Title: Protein content of monocytes flow-sorted from human peripheral blood (1 to 227 of 2276)

Monocytes were sorted by fluorescence-activated cell sorting from human peripheral blood mononuclear cells. Monocytes are circulating myeloid cells that give rise to macrophages and some dendritic cells. They carry granule enzymes and the calcium-binding alarmins S100-A8 and S100-A9.

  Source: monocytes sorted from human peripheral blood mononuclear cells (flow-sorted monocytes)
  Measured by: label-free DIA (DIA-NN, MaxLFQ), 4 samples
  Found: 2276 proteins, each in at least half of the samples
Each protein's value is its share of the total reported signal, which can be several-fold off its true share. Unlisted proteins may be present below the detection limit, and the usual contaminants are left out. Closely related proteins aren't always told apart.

  ACTB/ACTG1; 110000 ppm
  H4C1; 39000 ppm
  H2AC20/H2AC18; 32000 ppm
  LYZ; 26000 ppm
  H2BC12/H2BC4; 23000 ppm
  H1-4; 21000 ppm
  H3-7; 21000 ppm
  GAPDH; 18000 ppm
  VIM; 18000 ppm
  S100A9; 17000 ppm
  PFN1; 16000 ppm
  H3C1/H3-3A/H3C15; 16000 ppm
  H1-5; 13000 ppm
  S100A8; 12000 ppm
  UBB/UBC/RPS27A/…; 9300 ppm
  ENO1; 9100 ppm
  CORO1A; 8900 ppm
  TKT; 8700 ppm
  ALDOA; 8100 ppm
  TUBA4A; 7500 ppm
  LCP1; 7100 ppm
  EEF1A1/EEF1A1P5; 6900 ppm
  HNRNPA2B1; 6400 ppm
  PKM; 5700 ppm
  CES1; 5500 ppm
  ANXA1; 4900 ppm
  MPO; 4700 ppm
  CFL1; 4300 ppm
  HSP90AA1; 4300 ppm
  MNDA; 4200 ppm
  TMPO; 4100 ppm
  ANXA2; 4100 ppm
  HSP90B1; 4000 ppm
  S100A6; 3900 ppm
  ARHGDIB; 3700 ppm
  AHNAK; 3600 ppm
  YWHAB; 3500 ppm
  PDIA3; 3500 ppm
  YWHAZ; 3300 ppm
  PGD; 3200 ppm
  FLNA; 3100 ppm
  TUBA1A; 3100 ppm
  LDHA; 3100 ppm
  LMNB1; 3000 ppm
  TPI1; 2900 ppm
  MYL6; 2900 ppm
  MSN; 2900 ppm
  TUBB; 2800 ppm
  LGALS1; 2800 ppm
  LDHB; 2700 ppm
  SAMHD1; 2600 ppm
  SERPINB1; 2600 ppm
  HSPA8; 2500 ppm
  ELANE; 2500 ppm
  HSPA5; 2400 ppm
  ANXA5; 2400 ppm
  TALDO1; 2300 ppm
  CALR; 2300 ppm
  SLC25A5; 2200 ppm
  COTL1; 2200 ppm
  ANXA6; 2200 ppm
  PPIA; 2200 ppm
  CAPZA1; 2100 ppm
  MYL12B/MYL12A; 2100 ppm
  HNRNPK; 2100 ppm
  CAT; 2100 ppm
  CAPG; 2100 ppm
  FCN1; 2000 ppm
  HNRNPC; 2000 ppm
  HMGB2; 1900 ppm
  ITGB2; 1900 ppm
  CLIC1; 1900 ppm
  HNRNPU; 1900 ppm
  SLC25A3; 1900 ppm
  GSTO1; 1800 ppm
  P4HB; 1800 ppm
  HNRNPA1; 1800 ppm
  S100A4; 1800 ppm
  YWHAE; 1800 ppm
  CTSS; 1800 ppm
  MYH9; 1800 ppm
  ACTA1; 1700 ppm
  CLINT1; 1700 ppm
  GNB1/GNB2; 1700 ppm
  GNAI2; 1600 ppm
  HSP90AB1; 1600 ppm
  H2BC17/H2BC3; 1600 ppm
  TXN; 1600 ppm
  ATP5F1B; 1600 ppm
  PGAM1; 1600 ppm
  PGK1; 1600 ppm
  CTSG; 1600 ppm
  CAP1; 1500 ppm
  GSTP1; 1500 ppm
  AK2; 1500 ppm
  TYMP; 1500 ppm
  EEF2; 1500 ppm
  LSP1; 1400 ppm
  GPI; 1400 ppm
  SUB1; 1400 ppm
  GDI2; 1400 ppm
  YWHAG; 1300 ppm
  PCBP1; 1300 ppm
  RAC2; 1300 ppm
  SERPINB10; 1300 ppm
  KCTD12; 1200 ppm
  RPL8; 1200 ppm
  PLEC; 1200 ppm
  HNRNPD; 1200 ppm
  NCF2; 1200 ppm
  ACTR3; 1200 ppm
  EIF4A1; 1200 ppm
  HSPA1A/HSPA1B; 1200 ppm
  IDH1; 1200 ppm
  GSN; 1200 ppm
  RNH1; 1200 ppm
  PEBP1; 1200 ppm
  ARHGDIA; 1200 ppm
  PRDX3; 1200 ppm
  ERP29; 1200 ppm
  ACLY; 1100 ppm
  MDH2; 1100 ppm
  ARPC4; 1100 ppm
  MDH1; 1100 ppm
  FUS; 1100 ppm
  CTSZ; 1100 ppm
  CALM1/CALM2/CALM3; 1100 ppm
  G6PD; 1100 ppm
  H2AC21; 1100 ppm
  ANP32A; 1100 ppm
  TUBB4B; 1000 ppm
  RHOG; 1000 ppm
  ITGAM; 1000 ppm
  YBX1; 1000 ppm
  RAP1B; 1000 ppm
  RPL22; 1000 ppm
  EHD4; 1000 ppm
  RPS3; 990 ppm
  ARPC1B; 980 ppm
  GLIPR2; 980 ppm
  HMGB1; 980 ppm
  PRDX1; 970 ppm
  ATP5F1A; 950 ppm
  ALDH2; 940 ppm
  RPSA; 920 ppm
  RAB1B; 920 ppm
  RPS14; 910 ppm
  BLVRB; 910 ppm
  CYBA; 900 ppm
  NCL; 900 ppm
  HEXA; 890 ppm
  TLN1; 890 ppm
  RAB11B; 890 ppm
  SFPQ; 890 ppm
  PTMA; 880 ppm
  PPIB; 880 ppm
  CLTC; 870 ppm
  WDR1; 870 ppm
  LASP1; 860 ppm
  DPYSL2; 850 ppm
  RPS7; 850 ppm
  ACTN4; 840 ppm
  YWHAH; 820 ppm
  HLA-B; 820 ppm
  EZR; 820 ppm
  HNRNPA3; 800 ppm
  HEXB; 800 ppm
  PDIA6; 790 ppm
  CTSB; 790 ppm
  APEX1; 790 ppm
  IQGAP1; 790 ppm
  CAPZB; 790 ppm
  CS; 780 ppm
  SND1; 780 ppm
  SH3BGRL3; 760 ppm
  KPNB1; 760 ppm
  HSPD1; 760 ppm
  TPP1; 760 ppm
  RPL7; 750 ppm
  PSMA1; 740 ppm
  TSPO; 740 ppm
  CTSD; 740 ppm
  PSMA6; 730 ppm
  LAMP1; 720 ppm
  RTN4; 720 ppm
  IDH2; 720 ppm
  RACK1; 720 ppm
  NPM1; 710 ppm
  RAB8B; 710 ppm
  RAN; 700 ppm
  YWHAQ; 700 ppm
  RPL29; 700 ppm
  NUP205; 690 ppm
  PSME1; 690 ppm
  RPS6; 680 ppm
  HMGB3; 680 ppm
  CD14; 680 ppm
  PRAM1; 680 ppm
  EEF1G; 680 ppm
  EFHD2; 670 ppm
  HCLS1; 670 ppm
  PYCARD; 670 ppm
  PSMB1; 670 ppm
  FKBP1A; 650 ppm
  ATP6V1A; 650 ppm
  RPS8; 640 ppm
  RAB7A; 640 ppm
  HVCN1; 640 ppm
  LTA4H; 630 ppm
  S100A11; 620 ppm
  ZYX; 620 ppm
  TPM3; 620 ppm
  SRSF6; 620 ppm
  PRTN3; 620 ppm
  SSR1; 620 ppm
  ATP6V1B2; 620 ppm
  AIF1; 620 ppm
  RPL28; 610 ppm
  HNRNPDL; 600 ppm
  PRDX5; 600 ppm
  RPL19; 590 ppm
  GLUD1; 590 ppm
  MT-CO2; 590 ppm
  APEH; 590 ppm
  VAT1; 580 ppm
  HNRNPH1; 580 ppm
  RAB5C; 570 ppm

Lysozyme C, S100-A8/A9, myeloperoxidase, MNDA and carboxylesterase 1 rank near the top, all known myeloid or monocyte proteins. Values are each protein's share of the total protein signal, not absolute amounts. The four replicates are repeat sorts from a single PBMC preparation, not separate donors.